CDK14, Cyclin-dependent kinase 14, Homo sapiens

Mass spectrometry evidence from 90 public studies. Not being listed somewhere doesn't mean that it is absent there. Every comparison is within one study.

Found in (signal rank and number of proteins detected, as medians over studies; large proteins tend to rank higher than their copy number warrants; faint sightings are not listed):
soleus muscle — #1000 of 5800 (1 study)
testis — #630 of 2000 (1 study)
occipital cortex — #1000 of 3800 (1 study)
chorionic villi — #640 of 1500 (1 study)
brain organoids (Homo sapiens with Oropouche virus) — #1400 of 5200 (1 study)
temporal lobe — #1200 of 3800 (1 study)
parietal cortex — #1300 of 3700 (1 study)
urinary bladder — #870 of 1600 (1 study)
appendix — #1200 of 2000 (1 study)
LGG275 astrocytoma cells — #2000 of 5300 (1 study)
SEM cells — #2600 of 8100 (1 study)
tonsil — #1400 of 2200 (1 study)
prefrontal cortex — #3100 of 8500 (1 study)
chronic lymphocytic leukemia cells — #2100 of 3800 (3 studies, 1700 to 2200)
sensorimotor cortex — #2000 of 3200 (1 study)
temporal cortex — #2500 of 4800 (2 studies, 2300 to 2700)
frontal cortex — #2200 of 3700 (3 studies, 1900 to 4600)
hippocampus — #2600 of 5000 (2 studies, 2400 to 2900)
cerebellum — #2300 of 3800 (2 studies, 2000 to 2600)
dentate gyrus — #2700 of 4900 (1 study)
substantia nigra — #2700 of 5000 (2 studies, 2500 to 2900)
white matter — #3200 of 6900 (1 study)
CA1 region of hippocampus — #2800 of 5300 (1 study)
middle temporal gyrus — #2200 of 3200 (1 study)
induced neurons — #3700 of 7600 (3 studies, 3700 to 6800)
MM.1S cells — #3500 of 6800 (5 studies, 3400 to 4500)
Ramos cells — #3400 of 6600 (3 studies, 2300 to 4000)
hippocampal graft (Homo sapiens with Mus musculus) — #3700 of 7600 (1 study)
iPSC-derived cortical neurons — #2900 of 4600 (1 study)
entorhinal cortex — #3000 of 4800 (1 study)
iPSC-derived midbrain progenitor cells — #3700 of 6700 (1 study)
OECM-1 cells — #3900 of 6700 (1 study)
perirhinal cortex — #3300 of 4900 (1 study)
OCI-Ly1 cells — #4300 of 7900 (1 study)
cerebral cortex — #3700 of 5500 (2 studies, 3600 to 3700)
SH-SY5Y cells — #4900 of 8400 (1 study)
MD55A3 cells — #4900 of 7700 (1 study)
OPM-2 cells — #5000 of 8100 (1 study)
A375 cells — #5400 of 9000 (1 study)
bone marrow mesenchymal stem cells — #4800 of 7100 (1 study)
kidney tubular epithelial cells — #5500 of 9200 (1 study)
JJN-3 cells — #5400 of 8400 (1 study)
Calu-3 cells (Homo sapiens with Severe acute respiratory syndrome coronavirus 2) — #5200 of 7400 (1 study)
induced pluripotent stem cells — #6000 of 9600 (1 study)
HCT116 cells — #6000 of 9000 (1 study)
foreskin fibroblasts — #6100 of 9000 (1 study)
1321N1 cells — #6800 of 11000 (1 study)
embryonic stem cells — #6300 of 9300 (2 studies, 5900 to 6600)
embryoid bodies — #6500 of 9500 (1 study)
Merkel cell carcinoma xenograft tumor (Homo sapiens with Mus musculus) — #7100 of 11000 (1 study)
SK-MEL-28 cells — #7500 of 11000 (1 study)
iPSC-derived cardiomyocytes — #7600 of 11000 (1 study)

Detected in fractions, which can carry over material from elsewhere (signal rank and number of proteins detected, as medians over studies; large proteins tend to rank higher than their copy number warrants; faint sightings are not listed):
angular gyrus, sarkosyl-insoluble fraction — #870 of 7500 (1 study)
nasal epithelial cells, mucus — #740 of 4000 (1 study)
bronchial epithelial cells, mucus — #820 of 4000 (1 study)

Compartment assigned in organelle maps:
cytosol — NCI-H2009 cells, SGBS preadipocytes

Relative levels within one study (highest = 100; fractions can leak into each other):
HCC1187 cells 100, HCC1937 cells 63, HCC1569 cells 49, MCF7 cells 42, down to LCC2 cells 30
SUM149PT cells 100, HCC1143 cells 80, MDA-MB-157 cells 70, BT-20 cells 59, down to CAL-51 cells 28
SUM185PE cells 100, HCC1937 cells 99, MDA-MB-468 cells 74, MDA-MB-231 cells 69, down to HCC1599 cells 49
SEM cells 100, TMD5 cells 41, Kasumi-2 cells 40, SUP-B15 cells 40, down to P12-ICHIKAWA cells 10

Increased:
cortical organoids (IDMA medium) vs undifferentiated iPSCs, in 10-week cortical organoids differentiated from human induced pluripotent stem cells vs human induced pluripotent stem cells (UCLiOO017-A-1 line): 2.3x (n=3)
cortical organoids (BrainPhys medium) vs undifferentiated iPSCs, in 10-week cortical organoids differentiated from human induced pluripotent stem cells vs human induced pluripotent stem cells (UCLiOO017-A-1 line): 7.3x (n=3)
Torin vs DMSO, in cultured human cells (FamC set): 1.4x (n=4)
embryoid body differentiation vs undifferentiated stem cells, in embryoid bodies differentiated from human H9 embryonic stem cells vs human H9 embryonic stem cells: 1.4x (n=3)
gefitinib-resistant HCC827/GR vs parental HCC827, in human HCC827 lung adenocarcinoma cells: quantified only in GR resistant (n=3)
elesclomol with CuCl2 vs vehicle (DMSO), in human HT-1080 fibrosarcoma cells: 2.5x (n=3)
day 7 of neuronal induction vs undifferentiated iPSCs, in human iPSC-derived cells carrying doxycycline-inducible NGN2, cultured feeder-free: 2.9x (n=3)
day 14 of neuronal induction vs undifferentiated iPSCs, in human iPSC-derived cells carrying doxycycline-inducible NGN2, cultured feeder-free: 2.5x (n=3)
day 10 of neuronal differentiation vs undifferentiated iPSCs, in human KOLF2.1J iPSCs differentiated into neurons in culture: 1.8x (n=5)
day 21 of neuronal differentiation vs undifferentiated iPSCs, in human KOLF2.1J iPSCs differentiated into neurons in culture: 1.5x (n=5)
chronic BRAF-inhibitor resistant vs parental, both DMSO-treated, in human K029A melanoma cells: 6.8x (n=3)
day 15 of differentiation vs day 0, wild type, in human LUHMES cells differentiated towards neurons in culture: quantified only in WT day 15 (n=3)
cisplatin-resistant vs cisplatin-sensitive, in human MDA-MB-231 triple-negative breast cancer cells: 1.6x (n=3)
CAF-induced MDSC vs immature dendritic cells, in monocyte-derived myeloid cells from healthy human blood donors: quantified only in CAF-induced MDSC (n=3)
day 8 vs day 0 of neuronal induction, 2D culture, in human ReNcell neural stem cells differentiated into neurons: 2.1x (n=2)
day 18 vs day 0 of neuronal induction, 2D culture, in human ReNcell neural stem cells differentiated into neurons: 1.9x (n=2)
day 3 vs day 0 of neuronal induction, 3D culture, in human ReNcell neural stem cells differentiated into neurons: 1.6x (n=2)
day 8 vs day 0 of neuronal induction, 3D culture, in human ReNcell neural stem cells differentiated into neurons: 1.6x (n=2)
day 18 vs day 0 of neuronal induction, 3D culture, in human ReNcell neural stem cells differentiated into neurons: 1.6x (n=2)
hypospermatogenesis vs obstructive azoospermia with normal spermatogenesis, in formalin-fixed paraffin-embedded testis biopsies from men with azoospermia: 1.6x (n=9)
Sertoli cell only syndrome vs obstructive azoospermia with normal spermatogenesis, in formalin-fixed paraffin-embedded testis biopsies from men with azoospermia: 2.4x (n=9)
Nutlin-3a (24 h) vs DMSO, in parental cells, in human U2OS osteosarcoma cells: 2.5x (n=10)
Nutlin-3a (24 h) vs DMSO, in RFX7 knock-out cells, in human U2OS osteosarcoma cells: 1.6x (n=10)
prostratin vs untreated, in human U937 promonocytic cells: 2x (n=3)

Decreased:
riboflavin-deficient vs 1 µM riboflavin medium, 144 h, in human A375 melanoma cells: 1.7x (n=5)
adrenocortical tumour vs normal adrenal tissue, in adrenal gland tissue from children: 1.8x (n=32)
EBV infection (4 days) vs uninfected, in primary B cells isolated from human peripheral blood and cultured: 2.6x (n=3)
EBV infection (7 days) vs uninfected, in primary B cells isolated from human peripheral blood and cultured: 2.4x (n=3)
EBV infection (14 days) vs uninfected, in primary B cells isolated from human peripheral blood and cultured: 2.9x (n=3)
EBV infection (28 days) vs uninfected, in primary B cells isolated from human peripheral blood and cultured: 2.5x (n=3)
prototypic OROV BeAn infection vs mock, in brain organoids derived from human induced pluripotent stem cells: quantified only in Mock (n=3)
novel reassortant OROV infection vs mock, in brain organoids derived from human induced pluripotent stem cells: quantified only in Mock (n=3)
24 h after BCR stimulation vs before stimulation, in primary chronic lymphocytic leukemia B cells from peripheral blood of patients, cultured ex vivo: 1.6x (n=6)
48 h after BCR stimulation vs before stimulation, in primary chronic lymphocytic leukemia B cells from peripheral blood of patients, cultured ex vivo: 1.7x (n=6)
96 h after BCR stimulation vs before stimulation, in primary chronic lymphocytic leukemia B cells from peripheral blood of patients, cultured ex vivo: 2.4x (n=6)
Torin plus ATR inhibitor vs Torin alone, in cultured human cells (FamC set): 1.4x (n=4)
replicative senescent vs proliferative, in total lysate of human IMR90 lung fibroblasts: 1.6x (n=4)
Inflachromene (5 days) vs untreated, in proliferative early-passage human IMR90 lung fibroblasts: 1.5x (n=3)
day 3 of neuronal differentiation vs undifferentiated iPSCs, in human KOLF2.1J iPSCs differentiated into neurons in culture: 2.5x (n=5)
pitavastatin (24 h) vs DMSO, in BRAF-inhibitor resistant cells, in human K029A melanoma cells: 1.4x (n=3)
E14 (1 µM, 18 h) vs DMSO, in human MM.1S multiple myeloma cells: 1.5x (n=4)
doxycycline-induced CDS2 knockout vs DMSO vehicle, in human OMM2.5 uveal melanoma cells expressing Cas9 with a doxycycline-inducible CDS2 sgRNA: 1.4x (n=3)
day 59 duct-like organoids vs day 13 pancreatic progenitors, in pancreatic cells differentiated in vitro from human embryonic stem cell line HUES8: 1.8x (n=3)
CTCF degradation by IAA (12 h) vs untreated, in human SEM B-cell acute lymphoblastic leukemia cells carrying an auxin-inducible degron on CTCF: 1.3x (n=3)
CTCF degradation by IAA (24 h) vs untreated, in human SEM B-cell acute lymphoblastic leukemia cells carrying an auxin-inducible degron on CTCF: 1.5x (n=3)
CTCF degradation by IAA (48 h) vs untreated, in human SEM B-cell acute lymphoblastic leukemia cells carrying an auxin-inducible degron on CTCF: 1.4x (n=3)
differentiation for 10 days vs undifferentiated, wild type, in human SH-SY5Y neuroblastoma cells: 2x (n=3)

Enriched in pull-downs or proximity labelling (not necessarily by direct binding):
wild-type KRAS PhastID pull-down vs no-bait control, in PhastID proximity-labeling streptavidin pull-downs from human A549 cells: 36x (n=3)
KRAS G12C PhastID pull-down vs no-bait control, in PhastID proximity-labeling streptavidin pull-downs from human A549 cells: 17x (n=3)
KRAS G12D PhastID pull-down vs no-bait control, in PhastID proximity-labeling streptavidin pull-downs from human A549 cells: 21x (n=3)
KRAS G12V PhastID pull-down vs no-bait control, in PhastID proximity-labeling streptavidin pull-downs from human A549 cells: 13x (n=3)
lysosomal APEX2 (LAMP1) vs cytosolic APEX2 (NES), in streptavidin pull-downs of APEX2-biotinylated proteins from human HEK293T cells: 2.6x (n=3)

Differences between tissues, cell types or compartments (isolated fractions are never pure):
CD44-negative GLAST-negative oligodendrocyte-like cells vs CD44-positive GLAST-positive astrocyte-like cells, in sorted cells of the IDH1-mutant astrocytoma-derived line LGG275 after growth factor withdrawal: 1.6x lower (n=3)

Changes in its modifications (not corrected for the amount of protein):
S112 phosphorylation (O94921): 1 day vs 0 min of differentiation, in human pluripotent stem cells differentiating into cerebral organoids: 1.7x higher (n=4)
S112 phosphorylation (O94921): 4 days vs 0 min of differentiation, in human pluripotent stem cells differentiating into cerebral organoids: 3x higher (n=4)
S112 phosphorylation (O94921): 8 days vs 0 min of differentiation, in human pluripotent stem cells differentiating into cerebral organoids: 4.1x higher (n=4)
S119 phosphorylation (O94921): monkeypox virus infection (24 h) vs mock, in human foreskin fibroblast HFF-1 cells: quantified only in MPXV 24 h (n=5)
S120 phosphorylation (O94921): 30 min anti-IgM stimulation vs unstimulated, both with DMSO solvent, in human BL-2 Burkitt lymphoma cells: 2.7x lower (n=2)
S134 phosphorylation (O94921): 2 µM rosiglitazone vs solvent control, in differentiated human SGBS adipocytes at day 12: 5.2x lower (n=4)
S24 phosphorylation (O94921): 2 µM rosiglitazone vs solvent control, in differentiated human SGBS adipocytes at day 12: 2.7x lower (n=4)
S24 phosphorylation (O94921): 4 days vs 0 min of differentiation, in human pluripotent stem cells differentiating into cerebral organoids: 2x higher (n=4)
S24 phosphorylation (O94921): 8 days vs 0 min of differentiation, in human pluripotent stem cells differentiating into cerebral organoids: 2.9x higher (n=4)
S78 phosphorylation (O94921): 10% serum (10 min) vs untreated, in human BT-474 cells: 2.7x lower (n=4)
S78 phosphorylation (O94921): 10% serum (10 min) vs untreated, in human cardiac myocytes (HCM) in culture: 1.8x higher (n=4)
S78 phosphorylation (O94921): 10% serum (10 min) vs untreated, in human ML-1 cells: 1.7x higher (n=4)
S78 phosphorylation (O94921): 18 nM carfilzomib (24 h) vs DMSO, in human MM.1S multiple myeloma cells: 5x lower (n=3)
S78 phosphorylation (O94921): 2 µM rosiglitazone vs solvent control, in differentiated human SGBS adipocytes at day 12: 2.3x lower (n=4)
S78 phosphorylation (O94921): differentiated adipocytes (solvent) vs preadipocytes, in differentiated human SGBS adipocytes at day 12 vs human SGBS preadipocytes: 2x higher (n=4)
S78 phosphorylation (O94921): 4 days vs 0 min of differentiation, in human pluripotent stem cells differentiating into cerebral organoids: 3.3x higher (n=4)
S78 phosphorylation (O94921): 8 days vs 0 min of differentiation, in human pluripotent stem cells differentiating into cerebral organoids: 4.1x higher (n=4)
S95 phosphorylation (O94921): 30 min anti-IgM stimulation vs unstimulated, both with DMSO solvent, in human BL-2 Burkitt lymphoma cells: 2.3x higher (n=2)
S95 phosphorylation (O94921): 10% serum (10 min) vs untreated, in human BT-474 cells: 1.9x higher (n=4)
S95 phosphorylation (O94921): 10% serum (10 min) vs untreated, in human cardiac myocytes (HCM) in culture: 2.6x higher (n=4)
S95 phosphorylation (O94921): 10% serum (10 min) vs untreated, in human ML-1 cells: 1.7x higher (n=4)
S95 phosphorylation (O94921): 2 µM rosiglitazone vs solvent control, in differentiated human SGBS adipocytes at day 12: quantified only in solvent (n=4)
S95 phosphorylation (O94921): 1Ins analog (10 nM, 15 min) vs unstimulated, in human SH-SY5Y neuroblastoma cells, serum-starved for 4 h: 1.5x higher (n=6)
S95 phosphorylation (O94921): 10 µM ALGERNON (72 h) vs untreated, in human U251 glioblastoma cells: 1.8x higher (n=4)
T64 phosphorylation (O94921): cisplatin for 24 h vs untreated, V5-CT45 cells, in human OVCAR5 ovarian cancer cells: quantified only in CT45 cisplatin 24h (n=4)
T79 phosphorylation (O94921): 30 min anti-IgM stimulation vs unstimulated, both with DMSO solvent, in human BL-2 Burkitt lymphoma cells: 1.5x higher (n=2)